Homo sapiens FBXO30, F-box only protein 30

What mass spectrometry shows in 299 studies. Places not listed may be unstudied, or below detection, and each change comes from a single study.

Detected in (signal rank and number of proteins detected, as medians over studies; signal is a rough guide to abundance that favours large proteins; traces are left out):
- hematopoietic stem cells	no. 960 of 3500 (1 study)
- THP-1 macrophages (Homo sapiens with Vaccinia virus)	no. 1500 of 7200 (1 study)
- MelJuSo cells	no. 1800 of 6700 (1 study)
- peripheral blood AML blasts	no. 1800 of 5500 (1 study)
- THP-1 cells (Homo sapiens with Semliki Forest virus)	no. 1800 of 4900 (1 study)
- colon mucosa	no. 1900 of 4900 (1 study)
- RKO cells	no. 2200 of 5900 (7 studies, 1400 to 3300)
- 1321N1 cells	no. 2900 of 11000 (1 study)
- H1299 cells	no. 2600 of 7500 (2 studies, 2500 to 2600)
- THP-1 macrophages	no. 2400 of 6300 (2 studies, 1300 to 3600)
- neural stem cell spheroids	no. 1600 of 2600 (1 study)
- iPSC-derived cardiac cells	no. 2600 of 6800 (1 study)
- SK-MEL-28 cells	no. 3300 of 11000 (1 study)
- peripheral blood leukemia cells	no. 2400 of 5600 (3 studies, 2000 to 3000)
- OCI-AML3 cells	no. 2300 of 5100 (2 studies, 1100 to 3500)
- renal proximal tubular epithelial cells (Homo sapiens with BK polyomavirus)	no. 2900 of 7500 (1 study)
- renal proximal tubular epithelial cells	no. 2900 of 7500 (1 study)
- VL-17A cells	no. 2600 of 6100 (1 study)
- embryoid bodies	no. 2900 of 7200 (1 study)
- skin fibroblasts	no. 2900 of 7300 (2 studies, 2700 to 3100)
- HFFF2 cells (Homo sapiens with Human betaherpesvirus 5)	no. 2900 of 6800 (1 study)
- UT-7 cells	no. 2700 of 5900 (1 study)
- mesangial cells	no. 3000 of 6800 (1 study)
- NCI-H929 cells	no. 3300 of 8500 (1 study)
- RC-K8 cells	no. 3200 of 7800 (1 study)
- hESC-derived organoids	no. 3100 of 7200 (1 study)
- HFFF-TERT fibroblasts (Homo sapiens with Human betaherpesvirus 5)	no. 3100 of 7000 (2 studies, 2900 to 3200)
- breast tumor	no. 2500 of 4600 (1 study)
- hTERT RPE-1 cells	no. 3300 of 7800 (2 studies, 2200 to 4400)
- SEM cells	no. 3400 of 8100 (1 study)
- Caco-2 cells	no. 2800 of 5500 (2 studies, 2500 to 3100)
- mature monocyte-derived dendritic cells (Homo sapiens with human herpesvirus 1)	no. 2300 of 3800 (1 study)
- induced pluripotent stem cells	no. 3400 of 7800 (11 studies, middle half 3100 to 4000)
- H9 embryonic stem cells	no. 2600 of 4600 (1 study)
- BeWo b30 cells	no. 2200 of 3400 (1 study)
- urothelial cells	no. 3400 of 7500 (1 study)
- pluripotent stem cells	no. 2900 of 5600 (1 study)
- OCI-Ly1 cells	no. 3500 of 7900 (1 study)
- SUM159PT cells	no. 3000 of 6000 (4 studies, 2700 to 3300)
- articular chondrocytes	no. 3300 of 7200 (1 study)
- SCaBER cells	no. 2900 of 5400 (1 study)
- urothelial cells (Homo sapiens with BK polyomavirus)	no. 3400 of 7500 (1 study)
- JJN-3 cells	no. 3700 of 8400 (1 study)
- U-87 MG cells	no. 3600 of 7900 (2 studies, 3200 to 4000)
- THP-1 cells	no. 3000 of 5600 (6 studies, 1600 to 4200)
- BJ-5ta cells	no. 3300 of 6400 (1 study)
- MDA-MB-231-LM2 cells	no. 3100 of 5600 (1 study)
- SK-N-BE(2) cells (Homo sapiens with Human alphaherpesvirus 3)	no. 3100 of 5600 (1 study)
- AGS cells	no. 3000 of 5300 (3 studies, 2500 to 3100)
- DLD-1 cells	no. 3900 of 8900 (3 studies, 2400 to 4600)
- fibroblasts (Homo sapiens with human cytomegalovirus)	no. 3400 of 6600 (1 study)
- Hs 578T cells	no. 3100 of 5500 (1 study)
- monocyte-derived mature dendritic cells (Homo sapiens with Human alphaherpesvirus 1)	no. 2600 of 3900 (1 study)
- U2OS cells	no. 3600 of 7400 (9 studies, middle half 2900 to 4000)
- HL-60 cells	no. 3100 of 5600 (2 studies, 2900 to 3400)
- iPSC-derived midbrain progenitor cells	no. 3400 of 6700 (1 study)
- A2780 cells	no. 3700 of 7600 (2 studies, 3500 to 3900)
- UM-UC-3 cells	no. 3100 of 5200 (1 study)
- HFFF2 cells	no. 3500 of 6700 (1 study)
- iPSC-derived cardiomyocyte differentiation culture	no. 2800 of 4400 (1 study)
- HFFF-TERT fibroblasts	no. 3600 of 6900 (2 studies, 3500 to 3600)
- foreskin fibroblasts	no. 3700 of 7200 (1 study)
- SK-N-BE(2) cells	no. 3300 of 6000 (1 study)
- HFFF-TERT fibroblasts (Homo sapiens with Vaccinia virus)	no. 3600 of 6900 (2 studies)
- dermal fibroblasts	no. 3400 of 6100 (4 studies, 600 to 4000)
- fibroblasts (Homo sapiens with Murine respirovirus)	no. 3700 of 7300 (1 study)
- NCI-H660 cells	no. 4200 of 9500 (1 study)
- induced neurons	no. 3900 of 8100 (2 studies, 3500 to 4400)
- soleus muscle	no. 3300 of 5800 (1 study)
- iPSC-derived neurons	no. 4000 of 8200 (2 studies)
- MM6 cells	no. 3400 of 5900 (1 study)
- WM239A cells	no. 3700 of 7200 (1 study)
- K562 cells	no. 3500 of 6200 (14 studies, middle half 2600 to 3800)
- D283 Med cells	no. 4300 of 9600 (1 study)
- HEK293T cells	no. 3800 of 7200 (16 studies, middle half 3200 to 4300)
- OCI-AML5 cells	no. 3400 of 5900 (1 study)
- HSMM-C3 cells	no. 2900 of 4100 (1 study)
- SIG-M5 cells	no. 3400 of 5800 (1 study)
- HEK293 cells	no. 4000 of 7900 (14 studies, middle half 2800 to 4800)
- AML cells	no. 3500 of 6000 (3 studies, 560 to 4000)
- fibroblasts	no. 3700 of 6800 (3 studies, 1600 to 3900)
- LS180 cells	no. 4700 of 11000 (1 study)
- A549 cells	no. 4000 of 7700 (10 studies, middle half 3600 to 5000)
- 22Rv1 cells	no. 3900 of 7300 (1 study)
- NCI-H2030 cells	no. 3600 of 6200 (1 study)
- HCT116 cells	no. 3800 of 7000 (12 studies, middle half 3400 to 4200)
- SK-BR-3 cells	no. 3400 of 5700 (2 studies, 3100 to 3700)
- cerebral organoids	no. 3600 of 6100 (1 study)
- cardiac organoids	no. 3700 of 6600 (1 study)
- NB4 cells	no. 3500 of 6000 (1 study)
- HEK293T cells (Homo sapiens with Severe acute respiratory syndrome coronavirus 2)	no. 3300 of 5200 (1 study)
- umbilical vein endothelial cells	no. 3700 of 6500 (1 study)
- U937 cells	no. 3800 of 6800 (2 studies, 3200 to 4400)
- SNU-C5 cells (Homo sapiens with Escherichia coli)	no. 4400 of 9100 (1 study)
- mesenchymal stem cells	no. 3800 of 6900 (2 studies, 3100 to 4500)
- SNU-C5 cells	no. 4100 of 8000 (1 study)
- differentiated neural progenitor cells	no. 3600 of 5900 (1 study)
- A375 cells	no. 4100 of 8000 (3 studies, 3800 to 5500)
- skin organoid epidermis	no. 3900 of 7100 (1 study)
- LM2 cells	no. 4000 of 7400 (1 study)
- RD cells	no. 4100 of 7700 (2 studies, 3400 to 4800)
- LP-1 cells	no. 4200 of 8100 (1 study)
- intestinal organoid monolayers	no. 3700 of 6300 (1 study)
- H460 cells	no. 3800 of 6500 (1 study)
- giant cell tumor of bone cells	no. 4000 of 7000 (1 study)
- PL-21 cells	no. 3600 of 5700 (1 study)
- OCI-AML2 cells	no. 3700 of 6100 (1 study)
- DU145 cells	no. 3700 of 6000 (1 study)
- SKM-1 cells	no. 3700 of 6000 (1 study)
- bone marrow mesenchymal stem cells	no. 4000 of 7100 (1 study)
- Huh7 cells	no. 4600 of 9000 (4 studies, 3200 to 5500)
- KG-1 cells	no. 3700 of 6000 (1 study)
- MDA-MB-231 cells	no. 4000 of 6700 (8 studies, middle half 2900 to 4500)
- aortic smooth muscle cells	no. 3500 of 5300 (1 study)
- gingival fibroblasts (Homo sapiens with Human alphaherpesvirus 1)	no. 3500 of 5200 (1 study)
- RS4;11 cells	no. 3700 of 5800 (1 study)
- MDA-MB-468 cells	no. 4400 of 8200 (2 studies, 3600 to 5300)
- SW480 cells	no. 4000 of 6500 (2 studies, 2900 to 5000)
- medulloblastoma	no. 4400 of 8200 (1 study)
- HT-1080 cells	no. 4500 of 8500 (2 studies, 3900 to 5200)
- lymphoma cell lines	no. 4700 of 9100 (1 study)
- HEL92.1.7 cells	no. 3800 of 5800 (1 study)
- HUVEC-CS cells	no. 3800 of 5900 (1 study)
- medulloblastoma tumor	no. 4500 of 8300 (1 study)
- osteosarcoma cells	no. 4200 of 7100 (1 study)
- LNCaP cells	no. 4300 of 7600 (2 studies, 3800 to 4800)
- OV81.2 cells	no. 4200 of 7200 (1 study)
- BE(2)-C cells	no. 3700 of 5400 (2 studies, 2200 to 5200)
- iPSC-derived cardiomyocytes	no. 4600 of 8600 (2 studies, 4000 to 5200)
- osteoblasts	no. 4200 of 7100 (1 study)
- intestinal organoid monolayers (Homo sapiens with microbial community)	no. 4000 of 6300 (1 study)
- SH-SY5Y cells	no. 4600 of 8400 (5 studies, 3900 to 5200)
- aortic endothelial cells	no. 4600 of 8600 (1 study)
- MOLM-13 cells	no. 3800 of 5800 (3 studies, 1300 to 5000)
- HAP1 cells	no. 4300 of 7300 (6 studies, 3200 to 4400)
- QBI-293 cells	no. 4200 of 7000 (1 study)
- iPSC-derived astrocytes (Homo sapiens with JC polyomavirus)	no. 4400 of 7600 (1 study)
- NCI-H292 cells	no. 3900 of 6000 (1 study)
- brain endothelial cells	no. 4700 of 8500 (1 study)
- ovarian tumor	no. 4800 of 8900 (1 study)
- embryonic stem cells	no. 4800 of 9000 (3 studies, 2400 to 6200)
- colorectal cancer organoids	no. 4100 of 6400 (1 study)
- TIG-3 cells	no. 4200 of 6700 (1 study)
- Jurkat cells	no. 4700 of 8400 (2 studies, 3700 to 5700)
- white matter	no. 4300 of 6900 (1 study)
- cortical organoids	no. 4000 of 6100 (1 study)
- GAMG cells	no. 4300 of 7000 (2 studies, 4200 to 4400)
- SKOV3-IP1 cells	no. 4100 of 6300 (1 study)
- BLM cells	no. 4600 of 7700 (1 study)
- SD-1 cells	no. 3900 of 5700 (1 study)
- cancer-associated fibroblasts	no. 4300 of 6700 (2 studies, 4200 to 4400)
- NALM-6 cells	no. 4700 of 8100 (1 study)
- HFFF-TERT fibroblasts (Homo sapiens with human cytomegalovirus)	no. 4000 of 5800 (1 study)
- OPM-2 cells	no. 4700 of 8100 (1 study)
- MCF7 cells	no. 4400 of 6900 (2 studies, 3700 to 5000)
- NCI-H1975 cells	no. 4700 of 7900 (1 study)
- A431 cells	no. 4700 of 8000 (2 studies, 4600 to 4800)
- iPSC-derived dopaminergic neurons	no. 4900 of 8800 (1 study)
- cultured breast cell line	no. 4400 of 6900 (1 study)
- BT-474 cells	no. 4700 of 7700 (2 studies, 3700 to 5600)
- lung endothelial cells	no. 4900 of 8500 (1 study)
- 2-cell embryo	no. 4200 of 6100 (1 study)
- MCF10A cells	no. 4600 of 7500 (2 studies, 3400 to 5800)
- prostate cancer cells	no. 5300 of 9600 (1 study)
- T24 cells	no. 4700 of 7700 (2 studies, 3800 to 5700)
- kidney endothelial cells	no. 5000 of 8500 (1 study)
- KBM-7 cells	no. 4700 of 7500 (1 study)
- SaOS-2 cells	no. 4500 of 7000 (1 study)
- MIA PaCa-2 cells	no. 4500 of 6800 (3 studies, 3200 to 4500)
- Ramos cells	no. 4400 of 6700 (2 studies, 4200 to 4700)
- HaCaT cells	no. 4900 of 8100 (2 studies, 4600 to 5200)
- HMy2.C1R cells	no. 4800 of 7700 (1 study)
- U1 cells (Homo sapiens with Human immunodeficiency virus 1)	no. 4400 of 6400 (1 study)
- Huh7 cells (Homo sapiens with MERS coronavirus)	no. 4500 of 6900 (1 study)
- cholangiocytes	no. 4700 of 7500 (1 study)
- LPS141 cells	no. 5000 of 8200 (1 study)
- trophectoderm-like cells	no. 5100 of 8600 (1 study)
- iPSC-derived endothelial cells	no. 4500 of 6700 (1 study)
- SW620 cells	no. 4900 of 7900 (1 study)
- liver endothelial cells	no. 5100 of 8400 (1 study)
- HEK293 Flp-In cells	no. 5200 of 8400 (1 study)
- HUVEC	no. 5300 of 8900 (2 studies, 5000 to 5600)
- PC-3 cells	no. 5300 of 9000 (1 study)
- Flp-In 293 cells	no. 4900 of 7700 (1 study)
- T-ALL cells	no. 4900 of 7500 (1 study)
- MV4-11 cells	no. 5000 of 7700 (2 studies, 4000 to 5900)
- melanoma cells	no. 4900 of 7400 (1 study)
- fibroblasts (Homo sapiens with Human betaherpesvirus 5)	no. 4700 of 6900 (1 study)
- ARPE-19 cells	no. 5200 of 8300 (1 study)
- SK-MEL-147 cells	no. 5100 of 8000 (1 study)
- kidney tubular epithelial cells	no. 5500 of 9200 (1 study)
- MEG-01 cells	no. 5000 of 7400 (1 study)
- IMR-90 cells	no. 5000 of 7500 (1 study)
- lentoid bodies	no. 5400 of 8700 (1 study)
- HT-29 cells	no. 5000 of 7500 (3 studies, 4500 to 5800)
- HepG2 cells	no. 5300 of 8200 (7 studies, 3500 to 5800)
- MD55A3 cells	no. 5100 of 7700 (1 study)
- SK-MEL-2 cells	no. 5200 of 8000 (1 study)
- blood outgrowth endothelial cells	no. 5400 of 8300 (1 study)
- PANC-1 cells	no. 5300 of 7800 (3 studies, 3600 to 5400)
- HMC3 cells	no. 5400 of 8200 (1 study)
- cardiac endothelial cells	no. 5500 of 8400 (1 study)
- endothelial colony forming cells	no. 5500 of 8300 (1 study)
- MM.1S cells	no. 5500 of 8300 (1 study)
- colorectal tumor	no. 5400 of 8000 (2 studies, 4200 to 6600)
- iPSC-derived neural cells	no. 5600 of 8300 (1 study)
- glioma stem cells	no. 5700 of 8500 (2 studies, 4500 to 6900)
- cultured cancer cells	no. 5700 of 8300 (1 study)
- PSN1 cells	no. 5900 of 8900 (1 study)
- iPSC-derived macrophages	no. 6000 of 9100 (1 study)
- COR-L24 cells	no. 5800 of 8500 (1 study)

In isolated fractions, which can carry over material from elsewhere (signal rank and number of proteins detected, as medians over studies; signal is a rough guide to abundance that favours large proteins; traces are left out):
- fibroblasts, cytosol (Homo sapiens with Murine respirovirus)	no. 1400 of 5900 (1 study)
- fibroblasts, cytosol	no. 1600 of 6100 (1 study)

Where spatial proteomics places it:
- cytosol	U2OS cells, SGBS preadipocytes
- actin cytoskeleton, cytosol	HEK293 cells
- actin cytoskeleton	HEK293 cells

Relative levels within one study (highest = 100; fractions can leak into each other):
- pleura cancer cell lines 100, soft tissue cancer cell lines 90, haematopoietic and lymphoid cancer cell lines 84, bone cancer cell lines 70, down to biliary tract cancer cell lines 39
- BT-549 cells 100, HCC1937 cells 74, HCC1954 cells 71, SK-BR-3 cells 66, down to HCC70 cells 44
- BT-20 cells 100, HCC38 cells 91, SUM149PT cells 85, CAL-51 cells 84, down to T47D cells 51
- BT-549 cells 100, MDA-MB-231 cells 65, HCC1599 cells 63, MDA-MB-468 cells 52, down to HCC2157 cells 33
- RKO cells 100, induced pluripotent stem cells 45, HT-29 cells 31
- UT-7 cells 100, MM6 cells 65, OCI-AML3 cells 63, OCI-AML5 cells 60, down to HL-60 cells 21
- HuH-6 cells 100, HLF cells 54, SNU-387 cells 53, HepG2 cells 49, down to Hep3B cells 22
- NCI-H2030 cells 100, K562 cells 62, BLM cells 56, NCI-H1975 cells 56, down to MCF7 cells 19
- Huh-6 cells 100, HLF cells 53, SNU-387 cells 52, HepG2 cells 49, down to PH5CM-LTb1 cells 10
- fractions of neural stem cells: cytosol 100, whole 93, nucleus 40

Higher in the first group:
- EBV infection (2 days) vs uninfected — primary B cells isolated from human peripheral blood and cultured — 1.9-fold (n=3)
- EBV infection (4 days) vs uninfected — primary B cells isolated from human peripheral blood and cultured — 1.4-fold (n=3)
- EBV infection (14 days) vs uninfected — primary B cells isolated from human peripheral blood and cultured — 1.6-fold (n=3)
- EBV infection (28 days) vs uninfected — primary B cells isolated from human peripheral blood and cultured — 1.8-fold (n=3)
- doxycycline-induced EWSR1-FLI1 knockdown vs untreated — human CHLA-10 Ewing sarcoma cells with doxycycline-inducible EWSR1-FLI1 shRNA — 1.6-fold (n=3)
- covalent PIN1 inhibitor CL41 vs DMSO — cultured human cells — 1.3-fold (n=2)
- covalent PIN1 inhibitor CL71 vs DMSO — cultured human cells — 1.4-fold (n=2)
- orthochromatic stage vs polychromatophilic stage — FACS-sorted erythroid cells from in vitro differentiation of human CD34+ hematopoietic stem and progenitor cells — 5.6-fold (n=4)
- indisulam (24 h) vs DMSO — human HCT116 cells — 1.5-fold (n=6)
- MVA infection with cytosine arabinoside (18 h) vs mock-infected — human HFFF-TERT telomerase-immortalised foreskin fibroblasts — 1.7-fold (n=2)
- heat-inactivated MVA (18 h) vs mock-infected — human HFFF-TERT telomerase-immortalised foreskin fibroblasts — 2-fold (n=2)
- elesclomol with CuCl2 vs vehicle (DMSO) — human HT-1080 fibrosarcoma cells — 1.3-fold (n=3)
- RSL3 vs vehicle (DMSO) — human HT-1080 fibrosarcoma cells — 1.3-fold (n=3)
- MERS-CoV infection (24 h) vs mock — human Huh7 hepatoma cells — 1.4-fold (n=3)
- differentiation day 4 (96 h) vs proliferating myoblasts (day -1) — immortalized human KM155C25 skeletal muscle satellite cells — 1.4-fold (n=3)
- day 15 of differentiation vs day 0, wild type — human LUHMES cells differentiated towards neurons in culture — 1.8-fold (n=3)
- stimulation (anti-CD3/CD28, IL-12, IL-18, 18 h) vs IL-2 only — IL-2 expanded human MAIT cells isolated from blood and cultured — 2-fold (n=4)
- IGF1 supplementation vs none, day 3 of differentiation — primary human myotubes differentiated in culture from skeletal muscle myoblasts in serum-free medium — 2.4-fold (n=4)
- IGF1 supplementation vs none, day 5 of differentiation — primary human myotubes differentiated in culture from skeletal muscle myoblasts in serum-free medium — 1.8-fold (n=4)
- IGF1 supplementation vs none, day 9 of differentiation — primary human myotubes differentiated in culture from skeletal muscle myoblasts in serum-free medium — 1.5-fold (n=4)
- day 10 vs day 1 of differentiation, without IGF1 — primary human myotubes differentiated in culture from skeletal muscle myoblasts in serum-free medium — 2.1-fold (n=4)
- day 10 vs day 1 of differentiation, with IGF1 — primary human myotubes differentiated in culture from skeletal muscle myoblasts in serum-free medium — 2.4-fold (n=4)
- 10 µM TBBPA vs DMSO (8 days) — in vitro differentiated human SGBS adipocytes — 2.1-fold (n=4)
- 10 µM TCBPA vs DMSO (8 days) — in vitro differentiated human SGBS adipocytes — 1.5-fold (n=4)
- Bardoxolone vs DMSO — human U2OS cells — 1.5-fold (n=4)
- 1 mM glyoxal (48 h) vs untreated — primary human umbilical vein endothelial cells (HUVEC) cultured in vitro — 1.7-fold (n=4)

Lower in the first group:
- 100 µM paraquat (24 h) vs untreated — primary human brain microvascular endothelial cells expanded in culture — 4.2-fold (n=3)
- conversion into adipocyte-like cells vs non-converted fibroblasts — normal human dermal fibroblasts cultured in vitro — quantified only in Fibroblasts (n=6)
- CSC-enriched spheroids in serum-free 3D culture vs adherent parental cells in serum-containing medium — human HCT116 colorectal cancer cells — 3.2-fold (n=3)
- chronic heat stress 39 °C for 4 days vs 37 °C, wild type — human HEK293T cells — 1.5-fold (n=3)
- induced hepatocytes vs iPSCs, both control — induced hepatocytes differentiated from human iPSCs in culture vs human induced pluripotent stem cells — quantified only in iPSC control (n=5)
- day 2 vs day 0 of neuronal differentiation — H9 human embryonic stem cells differentiating into induced neurons by NGN2 induction — 1.7-fold (n=2)
- day 4 vs day 0 of neuronal differentiation — H9 human embryonic stem cells differentiating into induced neurons by NGN2 induction — 2.1-fold (n=2)
- day 6 vs day 0 of neuronal differentiation — H9 human embryonic stem cells differentiating into induced neurons by NGN2 induction — 2.2-fold (n=2)
- day 8 vs day 0 of neuronal differentiation — H9 human embryonic stem cells differentiating into induced neurons by NGN2 induction — 2-fold (n=2); this study has 2 more such comparisons
- day 7 of neuronal induction vs undifferentiated iPSCs — human iPSC-derived cells carrying doxycycline-inducible NGN2, cultured feeder-free — 1.9-fold (n=3)
- day 14 of neuronal induction vs undifferentiated iPSCs — human iPSC-derived cells carrying doxycycline-inducible NGN2, cultured feeder-free — 1.5-fold (n=3)
- day 60 vs day 5 of maturation, wild type — human iPSC-derived cardiomyocytes — 9.7-fold (n=3)
- day 17 of differentiation vs day 0 — human induced pluripotent stem cells differentiated into keratinocytes in culture — 2.3-fold (n=5)
- day 3 of neuronal differentiation vs undifferentiated iPSCs — human KOLF2.1J iPSCs differentiated into neurons in culture — 1.8-fold (n=5)
- day 7 of neuronal differentiation vs undifferentiated iPSCs — human KOLF2.1J iPSCs differentiated into neurons in culture — 1.9-fold (n=5)
- day 10 of neuronal differentiation vs undifferentiated iPSCs — human KOLF2.1J iPSCs differentiated into neurons in culture — 1.9-fold (n=5)
- day 14 of neuronal differentiation vs undifferentiated iPSCs — human KOLF2.1J iPSCs differentiated into neurons in culture — 1.7-fold (n=5)
- day 3 vs day 0 of doxycycline-induced NGN3 differentiation — human NGN3-inducible iPSC-derived neurons (NGN3m line) differentiated in culture — 1.7-fold (n=3)
- day 4 of differentiation vs day 0 iPSCs — human Ff-I01 iPSCs differentiated into hepatocyte-like cells in 2D culture — 1.7-fold (n=2)
- day 7 of differentiation vs day 0 iPSCs — human Ff-I01 iPSCs differentiated into hepatocyte-like cells in 2D culture — 1.6-fold (n=3)
- day 9 of differentiation vs day 0 iPSCs — human Ff-I01 iPSCs differentiated into hepatocyte-like cells in 2D culture — 1.8-fold (n=3)
- day 11 of differentiation vs day 0 iPSCs — human Ff-I01 iPSCs differentiated into hepatocyte-like cells in 2D culture — 2.4-fold (n=3); this study has 3 more such comparisons
- palbociclib (7 days) vs DMSO, in serum-containing medium — human MDA-MB-231 breast cancer cells — 1.4-fold (n=2)
- PRLX-93936 (500 nM, 10 h) vs DMSO — human PANC-1 pancreatic cancer cells — 1.5-fold (n=3)
- RMC-7977 (168 h) vs DMSO — human PANC-1 pancreatic cancer cells — 1.6-fold (n=3)
- day 59 duct-like organoids vs day 13 pancreatic progenitors — pancreatic cells differentiated in vitro from human embryonic stem cell line HUES8 — 1.8-fold (n=3)
- 500 nM brequinar (7 days) vs DMSO — human PaTu-8902 pancreatic cancer cells — 1.6-fold (n=3)
- 5 uM brequinar (7 days) vs DMSO — human PaTu-8902 pancreatic cancer cells — 1.5-fold (n=3)
- day 18 vs day 0 of neuronal induction, 2D culture — human ReNcell neural stem cells differentiated into neurons — 1.7-fold (n=2)
- rosiglitazone vs DMSO (8 days) — in vitro differentiated human SGBS adipocytes — 1.7-fold (n=3)
- retinoic acid in 10% FBS for 6 days vs undifferentiated — human SH-SY5Y neuroblastoma cells — 1.6-fold (n=3)
- retinoic acid then retinoic acid plus TPA in 10% FBS for 6 days vs undifferentiated — human SH-SY5Y neuroblastoma cells — 1.5-fold (n=3)
- retinoic acid then retinoic acid plus TPA in 3% FBS for 6 days vs undifferentiated — human SH-SY5Y neuroblastoma cells — 1.7-fold (n=3)
- PMA-differentiated M0 macrophages vs undifferentiated THP-1 monocytes — PMA-differentiated human THP-1 macrophages vs human THP-1 cells — 2-fold (n=3)

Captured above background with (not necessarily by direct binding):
- TurboID-MCL1 pull-down vs TurboID-GFP alone — streptavidin pull-downs from human HCT116 cells expressing TurboID-MCL1 vs streptavidin pull-downs from human HCT116 cells expressing TurboID-GFP — quantified only in MCL1 bait (n=3)
- BioID1-LRRK2 pull-down vs BioID1 tag alone — BioID1 streptavidin pull-downs from human HEK293T cells — 5.7-fold (n=8)
- FLAG-USP19 pull-down vs FLAG-MXRA8 pull-down — anti-FLAG pull-downs from human HEK293T cells — 3.7-fold (n=4)
- 673A-MA probe pull-down vs DMSO no-probe control — streptavidin pull-downs from human cells with doxycycline-induced NRAS Q61R expression after 14 days of senescence induction — quantified only in 673A-MA probe (n=4)

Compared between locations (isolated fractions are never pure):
- fibroblasts vs iPSCs — Homo sapiens — 1.4-fold lower (n=3)
- foreskin fibroblasts vs H9 embryonic stem cells — Homo sapiens — 1.4-fold lower (n=3)
- foreskin fibroblasts vs HS980 embryonic stem cells — Homo sapiens — 1.6-fold lower (n=3)
- microsomes vs cell lysate — human HEK293T cells expressing cleavable epitope-tagged SEC61b — 1.6-fold lower (n=3)
- nucleus vs whole cell input — human neural stem cells — 1.9-fold lower (n=4)
- nucleus vs cytosol — human neural stem cells — 2.2-fold lower (n=4)
- RKO cells vs iPSCs — Homo sapiens — 2.2-fold higher (n=3)

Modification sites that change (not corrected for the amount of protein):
- S106 phosphorylation (Q8TB52): cisplatin for 24 h vs untreated, V5-CT45 cells — human OVCAR5 ovarian cancer cells — quantified only in CT45 untreated (n=4)